**Caenorhabditis elegans CELE_Y9C12A.1 (Tumor protein p53-inducible protein 11) [Q9N4P4]**

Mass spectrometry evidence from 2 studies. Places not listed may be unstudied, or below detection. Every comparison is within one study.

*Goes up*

- day 15 vs day 1 of adulthood, wild type [whole adult C. elegans worms]: 2.1-fold (n=4)

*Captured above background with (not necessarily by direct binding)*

- SUTU-7::TurboID pull-down vs SEC-61.B TurboID control [streptavidin pull-downs of biotinylated proteins from whole L4/young adult Caenorhabditis elegans MP3 strain]: 2.2-fold (n=3)
- SUTU-7::TurboID pull-down in maco-1 mutant vs SEC-61.B TurboID control [streptavidin pull-downs of biotinylated proteins from whole L4/young adult Caenorhabditis elegans MP3 strain]: 2.2-fold (n=3)